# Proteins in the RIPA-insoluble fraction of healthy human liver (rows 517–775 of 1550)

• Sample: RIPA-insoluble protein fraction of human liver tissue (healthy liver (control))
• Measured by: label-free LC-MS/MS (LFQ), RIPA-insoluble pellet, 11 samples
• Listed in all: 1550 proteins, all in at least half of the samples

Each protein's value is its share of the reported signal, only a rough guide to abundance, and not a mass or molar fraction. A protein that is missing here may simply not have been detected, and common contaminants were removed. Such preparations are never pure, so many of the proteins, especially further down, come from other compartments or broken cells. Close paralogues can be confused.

| rank | gene | name | share (%) | detected in | known location |
| --- | --- | --- | --- | --- | --- |
| 517 | DLST | Dihydrolipoyllysine-residue succinyltransferase component of 2-oxoglutarate dehydrogenase complex, mitochondrial | 0.017 | 11/11 | mitochondrion and nucleus |
| 518 | CDH1 | Cadherin-1 | 0.017 | 11/11 | cell junction and adherens junction |
| 519 | MAOA | Amine oxidase [flavin-containing] A | 0.017 | 11/11 | mitochondrion |
| 520 | RPL36A | Large ribosomal subunit protein eL42 | 0.017 | 8/11 | cytoplasm |
| 521 | CALD1 | Caldesmon | 0.017 | 11/11 | cytoplasm and cytoskeleton |
| 522 | SLC27A5 | Long-chain fatty acid transport protein 5 | 0.017 | 11/11 | endoplasmic reticulum and microsome |
| 523 | GALE | UDP-glucose 4-epimerase | 0.017 | 11/11 |  |
| 524 | RPS10/RPS10P5 | Small ribosomal subunit protein eS10 | 0.017 | 11/11 | cytoplasm and nucleus |
| 525 | PCYT2 | Ethanolamine-phosphate cytidylyltransferase | 0.017 | 11/11 |  |
| 526 | RPL27A | Large ribosomal subunit protein uL15 | 0.017 | 9/11 | cytoplasm |
| 527 | RAP1A | Ras-related protein Rap-1A | 0.017 | 11/11 | cell membrane and cytoplasm |
| 528 | CENPV | Centromere protein V | 0.017 | 10/11 | chromosome and centromere |
| 529 | U2AF1 | Splicing factor U2AF 35 kDa subunit | 0.017 | 10/11 | nucleus |
| 530 | MYH2 | Myosin-2 | 0.017 | 11/11 | cytoplasm and myofibril |
| 531 | GNB1 | Guanine nucleotide-binding protein G(I)/G(S)/G(T) subunit beta-1 | 0.017 | 11/11 |  |
| 532 | ALDOC | Fructose-bisphosphate aldolase C | 0.017 | 11/11 |  |
| 533 | RPL7 | Large ribosomal subunit protein uL30 | 0.017 | 11/11 | cytoplasm |
| 534 | SFN | 14-3-3 protein sigma | 0.016 | 8/11 | cytoplasm and nucleus |
| 535 | LAP3 | Cytosol aminopeptidase | 0.016 | 11/11 | cytoplasm |
| 536 | ARPC4 | Actin-related protein 2/3 complex subunit 4 | 0.016 | 11/11 | cytoplasm and cytoskeleton |
| 537 | CYP4F2 | Cytochrome P450 4F2 | 0.016 | 10/11 | microsome membrane and endoplasmic reticulum |
| 538 | VCL | Vinculin | 0.016 | 11/11 | cell membrane and cell junction |
| 539 | SEC14L2 | SEC14-like protein 2 | 0.016 | 11/11 | cytoplasm and nucleus |
| 540 | CYP4F3 | Cytochrome P450 4F3 | 0.016 | 10/11 | endoplasmic reticulum and microsome membrane |
| 541 | EIF6 | Eukaryotic translation initiation factor 6 | 0.016 | 11/11 | cytoplasm and nucleus |
| 542 | TRAP1 | Heat shock protein 75 kDa, mitochondrial | 0.016 | 11/11 | mitochondrion |
| 543 | GNB4 | Guanine nucleotide-binding protein subunit beta-4 | 0.016 | 11/11 |  |
| 544 | CLTB | Clathrin light chain B | 0.016 | 10/11 | cytoplasmic vesicle membrane and membrane |
| 545 | FDX1 | Adrenodoxin, mitochondrial | 0.016 | 11/11 | mitochondrion |
| 546 | SNRPD3 | Small nuclear ribonucleoprotein Sm D3 | 0.016 | 8/11 | cytoplasm and cytosol |
| 547 | ASL | Argininosuccinate lyase | 0.016 | 11/11 |  |
| 548 | ACTR3 | Actin-related protein 3 | 0.016 | 11/11 | cytoplasm and cytoskeleton |
| 549 | PAPSS2 | Bifunctional 3'-phosphoadenosine 5'-phosphosulfate synthase 2 | 0.016 | 11/11 |  |
| 550 | ACACB | Acetyl-CoA carboxylase 2 | 0.016 | 11/11 | mitochondrion |
| 551 | DLD | Dihydrolipoyl dehydrogenase, mitochondrial | 0.016 | 11/11 | mitochondrion and nucleus |
| 552 | NDUFS3 | NADH dehydrogenase [ubiquinone] iron-sulfur protein 3, mitochondrial | 0.016 | 11/11 | mitochondrion |
| 553 | ALDH9A1 | 4-trimethylaminobutyraldehyde dehydrogenase | 0.016 | 11/11 | cytoplasm and cytosol |
| 554 | UGT2B7 | UDP-glucuronosyltransferase 2B7 | 0.016 | 10/11 | endoplasmic reticulum |
| 555 | ETHE1 | Persulfide dioxygenase ETHE1, mitochondrial | 0.016 | 11/11 | cytoplasm and nucleus |
| 556 | KNG1 | Kininogen-1 | 0.016 | 11/11 | secreted and extracellular space |
| 557 | RPS11 | Small ribosomal subunit protein uS17 | 0.015 | 11/11 | cytoplasm and nucleus |
| 558 | RPL18A | Large ribosomal subunit protein eL20 | 0.015 | 10/11 | cytoplasm |
| 559 | TAF15 | TATA-binding protein-associated factor 2N | 0.015 | 11/11 | nucleus and cytoplasm |
| 560 | ECHDC3 | Enoyl-CoA hydratase domain-containing protein 3, mitochondrial | 0.015 | 11/11 | mitochondrion |
| 561 | HNRNPA1 | Heterogeneous nuclear ribonucleoprotein A1 | 0.015 | 11/11 | nucleus and cytoplasm |
| 562 | AK2 | Adenylate kinase 2, mitochondrial | 0.015 | 11/11 | mitochondrion |
| 563 | SLC25A4 | ADP/ATP translocase 1 | 0.015 | 11/11 | mitochondrion and membrane |
| 564 | CHDH | Choline dehydrogenase, mitochondrial | 0.015 | 10/11 | mitochondrion |
| 565 | DDX17 | Probable ATP-dependent RNA helicase DDX17 | 0.015 | 11/11 | nucleus and nucleolus |
| 566 | FBN1 | Fibrillin-1 | 0.015 | 11/11 | secreted and extracellular space |
| 567 | RPL29 | Large ribosomal subunit protein eL29 | 0.015 | 11/11 | cytoplasm |
| 568 | HADH | Hydroxyacyl-coenzyme A dehydrogenase, mitochondrial | 0.015 | 11/11 | mitochondrion |
| 569 | PAICS | Bifunctional phosphoribosylaminoimidazole carboxylase/phosphoribosylaminoimidazole succinocarboxamide synthetase | 0.015 | 11/11 |  |
| 570 | RAB1A | Ras-related protein Rab-1A | 0.015 | 11/11 | Golgi and endoplasmic reticulum |
| 571 | ORM1 | Alpha-1-acid glycoprotein 1 | 0.015 | 11/11 | secreted |
| 572 | ALDH5A1 | Succinate-semialdehyde dehydrogenase, mitochondrial | 0.015 | 11/11 | mitochondrion |
| 573 | GRN | Progranulin | 0.015 | 11/11 | secreted and lysosome |
| 574 | SEC31A | Protein transport protein Sec31A | 0.015 | 11/11 | cytoplasm and cytoplasmic vesicle |
| 575 | COX5B | Cytochrome c oxidase subunit 5B, mitochondrial | 0.015 | 11/11 | mitochondrion |
| 576 | ACAT2 | Acetyl-CoA acetyltransferase, cytosolic | 0.015 | 11/11 | cytoplasm and cytosol |
| 577 | STOM | Stomatin | 0.015 | 11/11 | cell membrane and cytoplasm |
| 578 | COL4A2 | Collagen alpha-2(IV) chain | 0.014 | 10/11 | secreted and extracellular space |
| 579 | PRKAG1 | 5'-AMP-activated protein kinase subunit gamma-1 | 0.014 | 11/11 |  |
| 580 | A1CF | APOBEC1 complementation factor | 0.014 | 11/11 | nucleus and endoplasmic reticulum |
| 581 | ACO1 | Cytoplasmic aconitate hydratase | 0.014 | 11/11 | cytoplasm and cytosol |
| 582 | MYL12A/MYL12B | Myosin regulatory light chain 12A | 0.014 | 11/11 |  |
| 583 | ARFGAP2 | ADP-ribosylation factor GTPase-activating protein 2 | 0.014 | 11/11 | cytoplasm and Golgi |
| 584 | RAB7A | Ras-related protein Rab-7a | 0.014 | 11/11 | cytoplasmic vesicle and phagosome membrane |
| 585 | PGRMC1 | Membrane-associated progesterone receptor component 1 | 0.014 | 11/11 | microsome membrane and smooth endoplasmic reticulum membrane |
| 586 | EIF4A1 | Eukaryotic initiation factor 4A-I | 0.014 | 11/11 | cytoplasm and perinuclear region |
| 587 | NDRG2 | Protein NDRG2 | 0.014 | 11/11 | cytoplasm and perinuclear region |
| 588 | ACSL5 | Long-chain-fatty-acid--CoA ligase 5 | 0.014 | 10/11 | mitochondrion and endoplasmic reticulum |
| 589 | RPL3 | Large ribosomal subunit protein uL3 | 0.014 | 11/11 | nucleus and nucleolus |
| 590 | EIF4A2 | Eukaryotic initiation factor 4A-II | 0.014 | 11/11 |  |
| 591 | MYO1C | Unconventional myosin-Ic | 0.014 | 11/11 | cytoplasm and nucleus |
| 592 | ARF1/ARF3 | ADP-ribosylation factor 1 | 0.014 | 11/11 | Golgi and synapse |
| 593 | RPL35A | Large ribosomal subunit protein eL33 | 0.014 | 11/11 | cytoplasm |
| 594 | CTTN | Src substrate cortactin | 0.014 | 11/11 | cytoplasm and cytoskeleton |
| 595 | SEPTIN2 | Septin-2 | 0.014 | 11/11 | cytoplasm and cytoskeleton |
| 596 | DNAJA1 | DnaJ homolog subfamily A member 1 | 0.014 | 11/11 | membrane and cytoplasm |
| 597 | RAB11B/RAB11A | Ras-related protein Rab-11B | 0.014 | 11/11 | recycling endosome membrane and cytoplasmic vesicle |
| 598 | SFXN1 | Sideroflexin-1 | 0.014 | 11/11 | mitochondrion |
| 599 | EIF4A3 | Eukaryotic initiation factor 4A-III | 0.014 | 11/11 | nucleus and cytoplasm |
| 600 | EPHX1 | Epoxide hydrolase 1 | 0.014 | 11/11 | microsome membrane and endoplasmic reticulum |
| 601 | SRSF2 | Serine/arginine-rich splicing factor 2 | 0.014 | 10/11 | nucleus and nucleoplasm |
| 602 | TNNC2 | Troponin C, skeletal muscle | 0.014 | 9/11 |  |
| 603 | UGT2B17 | UDP-glucuronosyltransferase 2B17 | 0.014 | 11/11 | endoplasmic reticulum |
| 604 | NUBPL | Iron-sulfur cluster transfer protein NUBPL | 0.014 | 11/11 | mitochondrion |
| 605 | CDC42 | Cell division control protein 42 homolog | 0.014 | 10/11 | cell membrane and cytoplasm |
| 606 | SAMHD1 | Deoxynucleoside triphosphate triphosphohydrolase SAMHD1 | 0.014 | 10/11 | nucleus and chromosome |
| 607 | FUS | RNA-binding protein FUS | 0.014 | 10/11 | nucleus |
| 608 | ACO2 | Aconitate hydratase, mitochondrial | 0.014 | 11/11 | mitochondrion |
| 609 | SUCLA2 | Succinate--CoA ligase [ADP-forming] subunit beta, mitochondrial | 0.014 | 11/11 | mitochondrion |
| 610 | RBM25 | RNA-binding protein 25 | 0.014 | 11/11 | nucleus and cytoplasm |
| 611 | GC | Vitamin D-binding protein | 0.014 | 11/11 | secreted |
| 612 | NUMA1 | Nuclear mitotic apparatus protein 1 | 0.014 | 11/11 | nucleus and nucleoplasm |
| 613 | ATP5PO | ATP synthase peripheral stalk subunit OSCP, mitochondrial | 0.014 | 11/11 | mitochondrion |
| 614 | GPD1 | Glycerol-3-phosphate dehydrogenase [NAD(+)], cytoplasmic | 0.014 | 11/11 | cytoplasm |
| 615 | PON3 | Serum paraoxonase/lactonase 3 | 0.014 | 10/11 | secreted and extracellular space |
| 616 | MATR3 | Matrin-3 | 0.014 | 11/11 | nucleus |
| 617 | SERPINC1 | Antithrombin-III | 0.014 | 11/11 | secreted and extracellular space |
| 618 | RAB14 | Ras-related protein Rab-14 | 0.014 | 11/11 | recycling endosome and early endosome membrane |
| 619 | APOB | Apolipoprotein B-100 | 0.014 | 11/11 | cytoplasm and secreted |
| 620 | A2M | Alpha-2-macroglobulin | 0.014 | 11/11 | secreted |
| 621 | SLC25A22 | Mitochondrial glutamate carrier 1 | 0.014 | 10/11 | mitochondrion |
| 622 | ANXA2/ANXA2P2 | Annexin A2 | 0.014 | 11/11 | secreted and extracellular space |
| 623 | C1QBP | Complement component 1 Q subcomponent-binding protein, mitochondrial | 0.013 | 11/11 | mitochondrion and nucleus |
| 624 | PFKL | ATP-dependent 6-phosphofructokinase, liver type | 0.013 | 11/11 | cytoplasm |
| 625 | ACSF2 | Medium-chain acyl-CoA ligase ACSF2, mitochondrial | 0.013 | 11/11 | mitochondrion |
| 626 | AKR7A3 | Aldo-keto reductase family 7 member A3 | 0.013 | 11/11 | cytoplasm |
| 627 | ACSM1 | Acyl-coenzyme A synthetase ACSM1, mitochondrial | 0.013 | 6/11 | mitochondrion |
| 628 | APOA1 | Apolipoprotein A-I | 0.013 | 11/11 | secreted |
| 629 | CHCHD3 | MICOS complex subunit MIC19 | 0.013 | 11/11 | mitochondrion and cytoplasm |
| 630 | SLC25A13 | Electrogenic aspartate/glutamate antiporter SLC25A13, mitochondrial | 0.013 | 11/11 | mitochondrion |
| 631 | BAG2 | BAG family molecular chaperone regulator 2 | 0.013 | 11/11 |  |
| 632 | ACADVL | Very long-chain specific acyl-CoA dehydrogenase, mitochondrial | 0.013 | 11/11 | mitochondrion |
| 633 | DNAJA3 | DnaJ homolog subfamily A member 3, mitochondrial | 0.013 | 10/11 | mitochondrion and cytoplasm |
| 634 | VWA8 | von Willebrand factor A domain-containing protein 8 | 0.013 | 11/11 | mitochondrion and peroxisome |
| 635 | DPYSL2 | Dihydropyrimidinase-related protein 2 | 0.013 | 11/11 | cytoplasm and cytosol |
| 636 | SORBS2 | Sorbin and SH3 domain-containing protein 2 | 0.013 | 11/11 | cytoplasm and perinuclear region |
| 637 | GAA | Lysosomal alpha-glucosidase | 0.013 | 11/11 | lysosome |
| 638 | PIK3AP1 | Phosphoinositide 3-kinase adapter protein 1 | 0.013 | 11/11 | cytoplasm and cell membrane |
| 639 | NIT2 | Omega-amidase NIT2 | 0.013 | 11/11 | cytoplasm |
| 640 | JUP | Junction plakoglobin | 0.013 | 11/11 | cell junction and adherens junction |
| 641 | ESD | S-formylglutathione hydrolase | 0.013 | 10/11 | cytoplasm and cytoplasmic vesicle |
| 642 | C1QC | Complement C1q subcomponent subunit C | 0.013 | 10/11 | secreted and cell surface |
| 643 | CYP2C9 | Cytochrome P450 2C9 | 0.013 | 11/11 | endoplasmic reticulum and microsome membrane |
| 644 | SSR4 | Translocon-associated protein subunit delta | 0.013 | 11/11 | endoplasmic reticulum |
| 645 | FBLN1 | Fibulin-1 | 0.013 | 11/11 | secreted and extracellular space |
| 646 | CRYL1 | Lambda-crystallin homolog | 0.013 | 11/11 | cytoplasm |
| 647 | DARS1 | Aspartate--tRNA ligase, cytoplasmic | 0.013 | 11/11 | cytoplasm and cytosol |
| 648 | HSD17B6 | 17-beta-hydroxysteroid dehydrogenase type 6 | 0.013 | 11/11 | microsome membrane and early endosome membrane |
| 649 | TNKS1BP1 | 182 kDa tankyrase-1-binding protein | 0.013 | 11/11 | nucleus and cytoplasm |
| 650 | RAB1B/RAB1C | Ras-related protein Rab-1B | 0.013 | 11/11 | cytoplasm and membrane |
| 651 | CSTB | Cystatin-B | 0.013 | 10/11 | cytoplasm and nucleus |
| 652 | PRKCSH | Glucosidase 2 subunit beta | 0.013 | 11/11 | endoplasmic reticulum |
| 653 | NID1 | Nidogen-1 | 0.012 | 11/11 | secreted and extracellular space |
| 654 | SLC25A18 | Mitochondrial glutamate carrier 2 | 0.012 | 11/11 | mitochondrion |
| 655 | MYH3 | Myosin-3 | 0.012 | 11/11 | cytoplasm and myofibril |
| 656 | TKT | Transketolase | 0.012 | 11/11 |  |
| 657 | PYGB | Glycogen phosphorylase, brain form | 0.012 | 11/11 |  |
| 658 | PSMC5 | 26S proteasome regulatory subunit 8 | 0.012 | 10/11 | cytoplasm and nucleus |
| 659 | MMUT | Methylmalonyl-CoA mutase, mitochondrial | 0.012 | 11/11 | mitochondrion and cytoplasm |
| 660 | HAO2 | 2-Hydroxyacid oxidase 2 | 0.012 | 11/11 | peroxisome |
| 661 | HPGD | 15-hydroxyprostaglandin dehydrogenase [NAD(+)] | 0.012 | 8/11 | cytoplasm |
| 662 | VKORC1 | Vitamin K epoxide reductase complex subunit 1 | 0.012 | 7/11 | endoplasmic reticulum |
| 663 | ARPC1B | Actin-related protein 2/3 complex subunit 1B | 0.012 | 11/11 | cytoplasm and cytoskeleton |
| 664 | PABPC1/PABPC3 | Polyadenylate-binding protein 1 | 0.012 | 11/11 | cytoplasm and stress granule |
| 665 | ACSM5 | Acyl-coenzyme A synthetase ACSM5, mitochondrial | 0.012 | 10/11 | mitochondrion |
| 666 | ACIN1 | Apoptotic chromatin condensation inducer in the nucleus | 0.012 | 11/11 | nucleus and nucleoplasm |
| 667 | ERP44 | Endoplasmic reticulum resident protein 44 | 0.012 | 11/11 | endoplasmic reticulum |
| 668 | SEPTIN9 | Septin-9 | 0.012 | 11/11 | cytoplasm and cytoskeleton |
| 669 | GALT | Galactose-1-phosphate uridylyltransferase | 0.012 | 11/11 |  |
| 670 | RPL12 | Large ribosomal subunit protein uL11 | 0.012 | 11/11 | cytoplasm |
| 671 | SMC1A | Structural maintenance of chromosomes protein 1A | 0.012 | 11/11 | nucleus and chromosome |
| 672 | VIL1 | Villin-1 | 0.012 | 11/11 | cytoplasm and cytoskeleton |
| 673 | ARCN1 | Coatomer subunit delta | 0.012 | 11/11 | cytoplasm and Golgi |
| 674 | EIF5A/EIF5A2/EIF5AL1 | Eukaryotic translation initiation factor 5A-1 | 0.012 | 11/11 | cytoplasm and nucleus |
| 675 | SNX3 | Sorting nexin-3 | 0.012 | 11/11 | early endosome and cytoplasmic vesicle |
| 676 | TNXB | Tenascin-X | 0.012 | 11/11 | secreted and extracellular space |
| 677 | SELENOO | Protein adenylyltransferase SelO, mitochondrial | 0.012 | 11/11 | mitochondrion |
| 678 | AARS1 | Alanine--tRNA ligase, cytoplasmic | 0.012 | 11/11 | cytoplasm and nucleus |
| 679 | SNTB1 | Beta-1-syntrophin | 0.011 | 9/11 | cell membrane and sarcolemma |
| 680 | RBM8A | RNA-binding protein 8A | 0.011 | 10/11 | nucleus and cytoplasm |
| 681 | CYP1A2 | Cytochrome P450 1A2 | 0.011 | 10/11 | endoplasmic reticulum and microsome membrane |
| 682 | TPP1 | Tripeptidyl-peptidase 1 | 0.011 | 10/11 | lysosome and melanosome |
| 683 | ENTPD5 | Nucleoside diphosphate phosphatase ENTPD5 | 0.011 | 10/11 | endoplasmic reticulum and secreted |
| 684 | SLC25A1 | Tricarboxylate transport protein, mitochondrial | 0.011 | 10/11 | mitochondrion |
| 685 | CAPZA2 | F-actin-capping protein subunit alpha-2 | 0.011 | 11/11 |  |
| 686 | NDUFS1 | NADH-ubiquinone oxidoreductase 75 kDa subunit, mitochondrial | 0.011 | 10/11 | mitochondrion |
| 687 | F9 | Coagulation factor IX | 0.011 | 11/11 | secreted |
| 688 | ACTR2 | Actin-related protein 2 | 0.011 | 11/11 | cytoplasm and cytoskeleton |
| 689 | ANXA4 | Annexin A4 | 0.011 | 11/11 | zymogen granule membrane |
| 690 | RPS21 | Small ribosomal subunit protein eS21 | 0.011 | 11/11 | cytoplasm and cytosol |
| 691 | SEC22B | Vesicle-trafficking protein SEC22b | 0.011 | 11/11 | endoplasmic reticulum and Golgi |
| 692 | STAT3 | Signal transducer and activator of transcription 3 | 0.011 | 11/11 | cytoplasm and nucleus |
| 693 | PLS3 | Plastin-3 | 0.011 | 11/11 | cytoplasm |
| 694 | SLC25A20 | Mitochondrial carnitine/acylcarnitine carrier protein | 0.011 | 11/11 | mitochondrion |
| 695 | SEC24C | Protein transport protein Sec24C | 0.011 | 11/11 | cytoplasmic vesicle and copii-coated vesicle membrane |
| 696 | NHERF2 | Na(+)/H(+) exchange regulatory cofactor NHE-RF2 | 0.011 | 11/11 | endomembrane system and nucleus |
| 697 | CHMP4B | Charged multivesicular body protein 4b | 0.011 | 11/11 | cytoplasm and cytosol |
| 698 | HNRNPA0 | Heterogeneous nuclear ribonucleoprotein A0 | 0.011 | 10/11 | nucleus |
| 699 | APOE | Apolipoprotein E | 0.011 | 11/11 | secreted and extracellular space |
| 700 | CCT8 | T-complex protein 1 subunit theta | 0.011 | 11/11 | cytoplasm and cytoskeleton |
| 701 | MSN | Moesin | 0.011 | 11/11 | cell membrane and cytoplasm |
| 702 | MDH1 | Malate dehydrogenase, cytoplasmic | 0.011 | 11/11 | cytoplasm and cytosol |
| 703 | CANX | Calnexin | 0.011 | 11/11 | endoplasmic reticulum and mitochondrion |
| 704 | SNRPA | U1 small nuclear ribonucleoprotein A | 0.011 | 9/11 | nucleus |
| 705 | COL5A3 | Collagen alpha-3(V) chain | 0.011 | 10/11 | secreted and extracellular space |
| 706 | THRAP3 | Thyroid hormone receptor-associated protein 3 | 0.011 | 9/11 | nucleus and nucleoplasm |
| 707 | TARDBP | TAR DNA-binding protein 43 | 0.011 | 11/11 | nucleus and cytoplasm |
| 708 | APOC3 | Apolipoprotein C-III | 0.011 | 10/11 | secreted |
| 709 | RPL28 | Large ribosomal subunit protein eL28 | 0.011 | 11/11 | cytoplasm |
| 710 | PSMC3 | 26S proteasome regulatory subunit 6A | 0.011 | 11/11 | cytoplasm and nucleus |
| 711 | RPL21 | Large ribosomal subunit protein eL21 | 0.011 | 11/11 | cytoplasm and cytosol |
| 712 | NID2 | Nidogen-2 | 0.011 | 10/11 | secreted and extracellular space |
| 713 | DDX5 | Probable ATP-dependent RNA helicase DDX5 | 0.011 | 11/11 | nucleus and nucleolus |
| 714 | TRIM28 | Transcription intermediary factor 1-beta | 0.011 | 11/11 | nucleus |
| 715 | CYP8B1 | 7-alpha-hydroxycholest-4-en-3-one 12-alpha-hydroxylase | 0.011 | 11/11 | endoplasmic reticulum and microsome membrane |
| 716 | NDUFA4 | Cytochrome c oxidase subunit NDUFA4 | 0.011 | 9/11 | mitochondrion |
| 717 | LUC7L2 | Putative RNA-binding protein Luc7-like 2 | 0.011 | 11/11 | nucleus and nucleoplasm |
| 718 | PDHB | Pyruvate dehydrogenase E1 component subunit beta, mitochondrial | 0.01 | 10/11 | mitochondrion |
| 719 | ITPRID2 | Protein ITPRID2 | 0.01 | 9/11 | cytoplasm |
| 720 | AKR7L | Aflatoxin B1 aldehyde reductase member 4 | 0.01 | 11/11 |  |
| 721 | CAMK2D | Calcium/calmodulin-dependent protein kinase type II subunit delta | 0.01 | 11/11 | cell membrane and sarcolemma |
| 722 | TALDO1 | Transaldolase | 0.01 | 11/11 | nucleus and cytoplasm |
| 723 | MVP | Major vault protein | 0.01 | 11/11 | cytoplasm and nucleus |
| 724 | EPB41L2 | Band 4.1-like protein 2 | 0.01 | 11/11 | cytoplasm and cytoskeleton |
| 725 | HNMT | Histamine N-methyltransferase | 0.01 | 8/11 | cytoplasm |
| 726 | GCDH | Glutaryl-CoA dehydrogenase, mitochondrial | 0.01 | 11/11 | mitochondrion |
| 727 | MTHFS | 5-formyltetrahydrofolate cyclo-ligase | 0.01 | 10/11 | cytoplasm |
| 728 | SDSL | Serine dehydratase-like | 0.01 | 11/11 |  |
| 729 | QDPR | Dihydropteridine reductase | 0.01 | 7/11 |  |
| 730 | HSD11B1 | 11-beta-hydroxysteroid dehydrogenase 1 | 0.01 | 11/11 | endoplasmic reticulum |
| 731 | SON | Protein SON | 0.01 | 10/11 | nucleus |
| 732 | RPS18 | Small ribosomal subunit protein uS13 | 0.01 | 11/11 | cytoplasm |
| 733 | GSR | Glutathione reductase, mitochondrial | 0.01 | 11/11 | mitochondrion and cytoplasm |
| 734 | CFH | Complement factor H | 0.01 | 11/11 | secreted |
| 735 | ATP5ME | ATP synthase F(0) complex subunit e, mitochondrial | 0.01 | 11/11 | mitochondrion |
| 736 | NSF | Vesicle-fusing ATPase | 0.01 | 11/11 | cytoplasm |
| 737 | RDH16 | Retinol dehydrogenase 16 | 0.01 | 11/11 | microsome membrane and endoplasmic reticulum |
| 738 | ACTN2 | Alpha-actinin-2 | 0.01 | 11/11 | cytoplasm and myofibril |
| 739 | RBP4 | Retinol-binding protein 4 | 0.01 | 11/11 | secreted |
| 740 | PTBP3 | Polypyrimidine tract-binding protein 3 | 0.01 | 11/11 |  |
| 741 | HINT1 | Adenosine 5'-monophosphoramidase HINT1 | 0.01 | 11/11 | cytoplasm and nucleus |
| 742 | GNMT | Glycine N-methyltransferase | 0.01 | 10/11 | cytoplasm |
| 743 | BCKDHA | 2-oxoisovalerate dehydrogenase subunit alpha, mitochondrial | 0.01 | 11/11 | mitochondrion |
| 744 | C4BPA | C4b-binding protein alpha chain | 0.01 | 11/11 | secreted |
| 745 | PSMA4 | Proteasome subunit alpha type-4 | 0.01 | 10/11 | cytoplasm and nucleus |
| 746 | MAGOH/MAGOHB | Protein mago nashi homolog | 0.01 | 9/11 | nucleus and cytoplasm |
| 747 | TNS2 | Tensin-2 | 0.01 | 7/11 | cell junction and focal adhesion |
| 748 | CTNNB1 | Catenin beta-1 | 0.01 | 11/11 | cytoplasm and nucleus |
| 749 | CISD3 | CDGSH iron-sulfur domain-containing protein 3, mitochondrial | 0.01 | 11/11 | mitochondrion |
| 750 | CKAP4 | Cytoskeleton-associated protein 4 | 0.01 | 11/11 | endoplasmic reticulum and cell membrane |
| 751 | FHL1 | Four and a half LIM domains protein 1 | 0.01 | 11/11 | cytoplasm and nucleus |
| 752 | GNAI2 | Guanine nucleotide-binding protein G(i) subunit alpha-2 | 0.01 | 11/11 | cytoplasm and cytoskeleton |
| 753 | LPP | Lipoma-preferred partner | 0.0099 | 10/11 | nucleus and cytoplasm |
| 754 | RAC2 | Ras-related C3 botulinum toxin substrate 2 | 0.0099 | 11/11 | cytoplasm |
| 755 | TRIM25 | E3 ubiquitin/ISG15 ligase TRIM25 | 0.0099 | 10/11 | cytoplasm and stress granule |
| 756 | ACSS3 | Acyl-CoA synthetase short-chain family member 3, mitochondrial | 0.0099 | 11/11 | mitochondrion |
| 757 | SLC27A2 | Long-chain fatty acid transport protein 2 | 0.0099 | 10/11 | endoplasmic reticulum and peroxisome |
| 758 | IMMT | MICOS complex subunit MIC60 | 0.0099 | 11/11 | mitochondrion |
| 759 | SLIRP | SRA stem-loop-interacting RNA-binding protein, mitochondrial | 0.0099 | 10/11 | mitochondrion and nucleus |
| 760 | SPTB | Spectrin beta chain, erythrocytic | 0.0099 | 11/11 | cytoplasm and cytoskeleton |
| 761 | HSPB6 | Heat shock protein beta-6 | 0.0098 | 9/11 | cytoplasm and nucleus |
| 762 | ADK | Adenosine kinase | 0.0098 | 11/11 | nucleus and cytoplasm |
| 763 | ECHDC1 | Ethylmalonyl-CoA decarboxylase | 0.0098 | 10/11 | cytoplasm and cytosol |
| 764 | MPDZ | Multiple PDZ domain protein | 0.0097 | 9/11 | cell membrane and apical cell membrane |
| 765 | ALDH7A1 | Alpha-aminoadipic semialdehyde dehydrogenase | 0.0097 | 9/11 | cytoplasm and cytosol |
| 766 | PGM1 | Phosphoglucomutase-1 | 0.0097 | 11/11 | cytoplasm |
| 767 | CAP1 | Adenylyl cyclase-associated protein 1 | 0.0097 | 10/11 | cell membrane |
| 768 | CARHSP1 | Calcium-regulated heat-stable protein 1 | 0.0097 | 9/11 | cytoplasm and p-body |
| 769 | MYL9 | Myosin regulatory light polypeptide 9 | 0.0096 | 11/11 | cytoplasm and cytoskeleton |
| 770 | RALY | RNA-binding protein Raly | 0.0096 | 10/11 | nucleus |
| 771 | FAHD2A/FAHD2B | Oxaloacetate tautomerase FAHD2A, mitochondrial | 0.0096 | 11/11 | mitochondrion |
| 772 | NIPSNAP1 | Protein NipSnap homolog 1 | 0.0096 | 11/11 | mitochondrion |
| 773 | RAC1/RAC3 | Ras-related C3 botulinum toxin substrate 1 | 0.0095 | 11/11 | cell membrane and melanosome |
| 774 | TCP1 | T-complex protein 1 subunit alpha | 0.0095 | 11/11 | cytoplasm and cytosol |
| 775 | DBI | Acyl-CoA-binding protein | 0.0095 | 10/11 | endoplasmic reticulum and Golgi |